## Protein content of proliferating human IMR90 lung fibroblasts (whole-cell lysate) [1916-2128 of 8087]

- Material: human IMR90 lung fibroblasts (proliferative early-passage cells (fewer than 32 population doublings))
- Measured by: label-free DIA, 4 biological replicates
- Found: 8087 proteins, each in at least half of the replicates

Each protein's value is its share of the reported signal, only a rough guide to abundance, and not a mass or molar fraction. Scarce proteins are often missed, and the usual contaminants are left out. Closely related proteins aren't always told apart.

1916. LUC7L – Putative RNA-binding protein Luc7-like 1 — 57 ppm
1917. LSM3 – U6 snRNA-associated Sm-like protein LSm3 — 57 ppm
1918. DERL1 – Derlin-1 — 57 ppm
1919. NTMT1 – N-terminal Xaa-Pro-Lys N-methyltransferase 1 — 57 ppm
1920. SMC2 – Structural maintenance of chromosomes protein 2 — 57 ppm
1921. PPID – Peptidyl-prolyl cis-trans isomerase D — 57 ppm
1922. TMEM87A – Transmembrane protein 87A — 57 ppm
1923. HAT1 – Histone acetyltransferase type B catalytic subunit — 56 ppm
1924. PON2 – Paraoxonase — 56 ppm
1925. NDRG3 – Protein NDRG3 — 56 ppm
1926. RAB5B – Ras-related protein Rab-5B — 56 ppm
1927. MRPS34 – Small ribosomal subunit protein mS34 — 56 ppm
1928. PCNP – PEST proteolytic signal-containing nuclear protein — 56 ppm
1929. TSSC4 – U5 small nuclear ribonucleoprotein TSSC4 — 56 ppm
1930. FZD7 – Frizzled-7 — 56 ppm
1931. LETM1 – Mitochondrial proton/calcium exchanger protein — 56 ppm
1932. SEC62 – Translocation protein SEC62 — 56 ppm
1933. PIN4 – Peptidyl-prolyl cis-trans isomerase NIMA-interacting 4 — 56 ppm
1934. YTHDF2 – YTH domain-containing family protein 2 — 56 ppm
1935. SMURF1 – E3 ubiquitin-protein ligase SMURF1 — 56 ppm
1936. CPSF7 – Cleavage and polyadenylation specificity factor subunit 7 — 56 ppm
1937. DNAJB2 – DnaJ homolog subfamily B member 2 — 56 ppm
1938. PTGR3 – Prostaglandin reductase 3 — 56 ppm
1939. GSDME – Gasdermin-E — 56 ppm
1940. LPCAT1 – Lysophosphatidylcholine acyltransferase 1 — 56 ppm
1941. CCDC50 – Coiled-coil domain-containing protein 50 — 56 ppm
1942. RAB23 – Ras-related protein Rab-23 — 56 ppm
1943. ACTR10 – Actin-related protein 10 — 55 ppm
1944. UBQLN1 – Ubiquilin-1 — 55 ppm
1945. NUP85 – Nuclear pore complex protein Nup85 — 55 ppm
1946. MORF4L2 – Mortality factor 4-like protein 2 — 55 ppm
1947. WDR44 – WD repeat-containing protein 44 — 55 ppm
1948. SNX9 – Sorting nexin-9 — 55 ppm
1949. MTERF3 – Transcription termination factor 3, mitochondrial — 55 ppm
1950. OXCT1 – Succinyl-CoA:3-ketoacid coenzyme A transferase 1, mitochondrial — 55 ppm
1951. ITPA – Inosine triphosphate pyrophosphatase — 55 ppm
1952. SNX17 – Sorting nexin-17 — 55 ppm
1953. CAT – Catalase — 55 ppm
1954. SDF4 – 45 kDa calcium-binding protein — 55 ppm
1955. RELT – Tumor necrosis factor receptor superfamily member 19L — 55 ppm
1956. DCTN6 – Dynactin subunit 6 — 55 ppm
1957. OGDH – 2-oxoglutarate dehydrogenase complex component E1 — 55 ppm
1958. POFUT1 – GDP-fucose protein O-fucosyltransferase 1 — 55 ppm
1959. EML4 – Echinoderm microtubule-associated protein-like 4 — 55 ppm
1960. CYCS – Cytochrome c — 55 ppm
1961. PDCD6 – Programmed cell death protein 6 — 55 ppm
1962. ATP5MJ – ATP synthase F(0) complex subunit j, mitochondrial — 55 ppm
1963. KCTD5 – BTB/POZ domain-containing protein KCTD5 — 55 ppm
1964. ATG3 – Ubiquitin-like-conjugating enzyme ATG3 — 55 ppm
1965. APOBEC3B – DNA dC->dU-editing enzyme APOBEC-3B — 55 ppm
1966. HSPA4L – Heat shock 70 kDa protein 4L — 54 ppm
1967. HIP1R – Huntingtin-interacting protein 1-related protein — 54 ppm
1968. MRE11 – Double-strand break repair protein MRE11 — 54 ppm
1969. GAR1 – H/ACA ribonucleoprotein complex subunit 1 — 54 ppm
1970. HMOX1 – Heme oxygenase 1 — 54 ppm
1971. RAB5A – Ras-related protein Rab-5A — 54 ppm
1972. SF3B4 – Splicing factor 3B subunit 4 — 54 ppm
1973. BRD4 – Bromodomain-containing protein 4 — 54 ppm
1974. PAPSS1 – Bifunctional 3'-phosphoadenosine 5'-phosphosulfate synthase 1 — 54 ppm
1975. NCAPG – Condensin complex subunit 3 — 54 ppm
1976. JPT1 – Jupiter microtubule associated homolog 1 — 54 ppm
1977. CENPQ – Centromere protein Q — 54 ppm, found in 3 of 4
1978. PPM1F – Protein phosphatase 1F — 54 ppm
1979. IK – Protein Red — 54 ppm
1980. TOMM20 – Mitochondrial import receptor subunit TOM20 homolog — 54 ppm
1981. GSTK1 – Glutathione S-transferase kappa 1 — 54 ppm
1982. SNRNP40 – U5 small nuclear ribonucleoprotein 40 kDa protein — 54 ppm
1983. SF3B6 – Splicing factor 3B subunit 6 — 54 ppm
1984. ALDH1L2 – Mitochondrial 10-formyltetrahydrofolate dehydrogenase — 54 ppm
1985. SDHB – Succinate dehydrogenase [ubiquinone] iron-sulfur subunit, mitochondrial — 54 ppm
1986. POGLUT3 – Protein O-glucosyltransferase 3 — 54 ppm
1987. TMEM14C – Transmembrane protein 14C — 54 ppm
1988. YIPF5 – Protein YIPF5 — 54 ppm
1989. DHFR – Dihydrofolate reductase — 54 ppm
1990. SNRPB2 – U2 small nuclear ribonucleoprotein B'' — 54 ppm
1991. AHNAK2 – Protein AHNAK2 — 53 ppm
1992. RPE – Ribulose-phosphate 3-epimerase — 53 ppm
1993. SLC2A3 – Solute carrier family 2, facilitated glucose transporter member 3 — 53 ppm
1994. EPB41L3 – Band 4.1-like protein 3 — 53 ppm
1995. HGFAC – Hepatocyte growth factor activator serine protease — 53 ppm
1996. CDC42EP3 – Cdc42 effector protein 3 — 53 ppm
1997. MEMO1 – Protein MEMO1 — 53 ppm
1998. GLRX – Glutaredoxin-1 — 53 ppm
1999. TBCD – Tubulin-specific chaperone D — 53 ppm
2000. ENAH – Protein enabled homolog — 53 ppm
2001. SON – Protein SON — 53 ppm
2002. CCDC47 – PAT complex subunit CCDC47 — 53 ppm
2003. RFC2 – Replication factor C subunit 2 — 53 ppm
2004. KDELR3 – ER lumen protein-retaining receptor 3 — 53 ppm
2005. MRPL19 – Large ribosomal subunit protein bL19m — 53 ppm
2006. CYC1 – Cytochrome c1, heme protein, mitochondrial — 53 ppm
2007. SRP19 – Signal recognition particle 19 kDa protein — 53 ppm
2008. DAZAP1 – DAZ-associated protein 1 — 53 ppm
2009. PRPF6 – Pre-mRNA-processing factor 6 — 53 ppm
2010. MAN2A2 – Alpha-mannosidase 2x — 53 ppm
2011. ATP5ME – ATP synthase F(0) complex subunit e, mitochondrial — 53 ppm
2012. TJP1 – Tight junction protein 1 — 53 ppm
2013. ISG15 – Ubiquitin-like protein ISG15 — 53 ppm
2014. KANK2 – KN motif and ankyrin repeat domain-containing protein 2 — 53 ppm
2015. STXBP3 – Syntaxin-binding protein 3 — 53 ppm
2016. FKBP2 – Peptidyl-prolyl cis-trans isomerase FKBP2 — 53 ppm
2017. ATP6V1G1 – V-type proton ATPase subunit G 1 — 52 ppm
2018. SNX8 – Sorting nexin-8 — 52 ppm
2019. PLSCR1 – Phospholipid scramblase 1 — 52 ppm
2020. AASDHPPT – L-aminoadipate-semialdehyde dehydrogenase-phosphopantetheinyl transferase — 52 ppm
2021. ABCD3 – ATP-binding cassette sub-family D member 3 — 52 ppm
2022. SMNDC1 – Survival of motor neuron-related-splicing factor 30 — 52 ppm
2023. SART3 – Spliceosome associated factor 3, U4/U6 recycling protein — 52 ppm
2024. CTPS2 – CTP synthase 2 — 52 ppm
2025. ACAD9 – Complex I assembly factor ACAD9, mitochondrial — 52 ppm
2026. PAK1IP1 – p21-activated protein kinase-interacting protein 1 — 52 ppm
2027. ACADM – Medium-chain specific acyl-CoA dehydrogenase, mitochondrial — 52 ppm
2028. FAP – Prolyl endopeptidase FAP — 52 ppm
2029. PTPRG – Receptor-type tyrosine-protein phosphatase gamma — 52 ppm
2030. CCDC6 – Coiled-coil domain-containing protein 6 — 52 ppm
2031. NCBP1 – Nuclear cap-binding protein subunit 1 — 52 ppm
2032. GBP1 – Guanylate-binding protein 1 — 52 ppm
2033. ITM2B – Integral membrane protein 2B — 52 ppm
2034. TMBIM6 – Bax inhibitor 1 — 52 ppm
2035. IGBP1 – Immunoglobulin-binding protein 1 — 52 ppm
2036. MYO18A – Unconventional myosin-XVIIIa — 52 ppm
2037. UHRF1 – E3 ubiquitin-protein ligase UHRF1 — 52 ppm
2038. HNRNPH2 – Heterogeneous nuclear ribonucleoprotein H2 — 52 ppm
2039. UGCG – Ceramide glucosyltransferase — 52 ppm
2040. RPA1 – Replication protein A 70 kDa DNA-binding subunit — 52 ppm
2041. TSNAX – Translin-associated protein X — 52 ppm
2042. AHCTF1 – Protein ELYS — 52 ppm
2043. PDXDC1 – Pyridoxal-dependent decarboxylase domain-containing protein 1 — 52 ppm
2044. FAH – Fumarylacetoacetase — 51 ppm
2045. TMEM59 – Transmembrane protein 59 — 51 ppm
2046. TP53I3 – Quinone oxidoreductase PIG3 — 51 ppm
2047. BAZ1B – Tyrosine-protein kinase BAZ1B — 51 ppm
2048. CAP2 – Adenylyl cyclase-associated protein 2 — 51 ppm
2049. MICAL3 – [F-actin]-monooxygenase MICAL3 — 51 ppm
2050. PAIP1 – Polyadenylate-binding protein-interacting protein 1 — 51 ppm
2051. ASCC3 – Activating signal cointegrator 1 complex subunit 3 — 51 ppm
2052. SLC4A1AP – Kanadaptin — 51 ppm
2053. RCC2 – Protein RCC2 — 51 ppm
2054. GPR107 – G protein-coupled receptor 107 — 51 ppm
2055. AUP1 – Lipid droplet-regulating VLDL assembly factor AUP1 — 51 ppm
2056. EXOSC6 – Exosome complex component MTR3 — 51 ppm
2057. SLC12A4 – Solute carrier family 12 member 4 — 51 ppm
2058. XPOT – Exportin-T — 51 ppm
2059. ATP6V1E1 – V-type proton ATPase subunit E 1 — 51 ppm
2060. MRI1 – Methylthioribose-1-phosphate isomerase — 51 ppm
2061. TNPO2 – Transportin-2 — 51 ppm
2062. ME2 – NAD-dependent malic enzyme, mitochondrial — 51 ppm
2063. WBP2 – WW domain binding protein 2 — 51 ppm
2064. PLBD2 – Putative phospholipase B-like 2 — 51 ppm
2065. STX5 – Syntaxin-5 — 51 ppm
2066. TCEA1 – Transcription elongation factor A protein 1 — 51 ppm
2067. ZNF143 – Zinc finger protein 143 — 51 ppm
2068. NIBAN1 – Protein Niban 1 — 51 ppm
2069. NDUFA10 – NADH dehydrogenase [ubiquinone] 1 alpha subcomplex subunit 10, mitochondrial — 51 ppm
2070. STAU1 – Double-stranded RNA-binding protein Staufen homolog 1 — 51 ppm
2071. CUL1 – Cullin-1 — 51 ppm
2072. RBM17 – Splicing factor 45 — 51 ppm
2073. AP1S2 – AP-1 complex subunit sigma-2 — 50 ppm
2074. CD81 – CD81 antigen — 50 ppm
2075. MSMO1 – Methylsterol monooxygenase 1 — 50 ppm
2076. SLC39A14 – Metal cation symporter ZIP14 — 50 ppm
2077. RPTOR – Regulatory-associated protein of mTOR — 50 ppm
2078. VPS4A – Vacuolar protein sorting-associated protein 4A — 50 ppm
2079. FHL1 – Four and a half LIM domains protein 1 — 50 ppm
2080. QKI – KH domain-containing RNA-binding protein QKI — 50 ppm
2081. CASP1 – Caspase-1 — 50 ppm
2082. P3H3 – Prolyl 3-hydroxylase 3 — 50 ppm
2083. PURB – Transcriptional regulator protein Pur-beta — 50 ppm
2084. NT5DC2 – 5'-nucleotidase domain-containing protein 2 — 50 ppm
2085. DDX42 – ATP-dependent RNA helicase DDX42 — 50 ppm
2086. MAVS – Mitochondrial antiviral-signaling protein — 50 ppm
2087. ABI1 – Abl interactor 1 — 50 ppm
2088. TIA1 – Cytotoxic granule associated RNA binding protein TIA1 — 50 ppm
2089. PFDN1 – Prefoldin subunit 1 — 50 ppm
2090. STX12 – Syntaxin-12 — 50 ppm
2091. ECD – Protein ecdysoneless homolog — 50 ppm
2092. MEAK7 – MTOR-associated protein MEAK7 — 50 ppm
2093. HLA-C – HLA class I histocompatibility antigen, C alpha chain — 50 ppm
2094. USP47 – Ubiquitin carboxyl-terminal hydrolase 47 — 50 ppm
2095. PWP1 – Periodic tryptophan protein 1 homolog — 50 ppm
2096. STEAP3 – Metalloreductase STEAP3 — 50 ppm
2097. RRAGC – Ras-related GTP-binding protein C — 49 ppm
2098. AFG2A – ATPase family gene 2 protein homolog A — 49 ppm
2099. RNPS1 – RNA-binding protein with serine-rich domain 1 — 49 ppm
2100. APOE – Apolipoprotein E — 49 ppm
2101. ECI1 – Enoyl-CoA delta isomerase 1, mitochondrial — 49 ppm
2102. METTL3 – N(6)-adenosine-methyltransferase catalytic subunit METTL3 — 49 ppm
2103. PRCP – Lysosomal Pro-X carboxypeptidase — 49 ppm
2104. TAX1BP1 – Tax1-binding protein 1 — 49 ppm
2105. SH2D4A – SH2 domain-containing protein 4A — 49 ppm
2106. ZRANB2 – Zinc finger Ran-binding domain-containing protein 2 — 49 ppm
2107. UBAP2 – Ubiquitin-associated protein 2 — 49 ppm
2108. RRAGA – Ras-related GTP-binding protein A — 49 ppm
2109. LRRFIP2 – Leucine-rich repeat flightless-interacting protein 2 — 49 ppm
2110. NOLC1 – Nucleolar and coiled-body phosphoprotein 1 — 49 ppm
2111. SEC24B – Protein transport protein Sec24B — 49 ppm
2112. PPP4C – Serine/threonine-protein phosphatase 4 catalytic subunit — 49 ppm
2113. NOSIP – Nitric oxide synthase-interacting protein — 49 ppm
2114. TK2 – Thymidine kinase 2, mitochondrial — 49 ppm
2115. SMC1A – Structural maintenance of chromosomes protein 1A — 49 ppm
2116. TRIP12 – E3 ubiquitin-protein ligase TRIP12 — 49 ppm
2117. ADISSP – Adipose-secreted signaling protein — 49 ppm
2118. ATP6V0A1 – V-type proton ATPase 116 kDa subunit a 1 — 48 ppm
2119. TNS1 – Tensin-1 — 48 ppm
2120. UPF2 – Regulator of nonsense transcripts 2 — 48 ppm
2121. YIPF3 – Protein YIPF3 — 48 ppm
2122. NIPSNAP3A – Protein NipSnap homolog 3A — 48 ppm
2123. NIPSNAP1 – Protein NipSnap homolog 1 — 48 ppm
2124. SLC7A14 – Solute carrier family 7 member 14 — 48 ppm
2125. UACA – Uveal autoantigen with coiled-coil domains and ankyrin repeats — 48 ppm
2126. VPS18 – Vacuolar protein sorting-associated protein 18 homolog — 48 ppm
2127. GJA1 – Gap junction alpha-1 protein — 48 ppm
2128. MRPS22 – Small ribosomal subunit protein mS22 — 48 ppm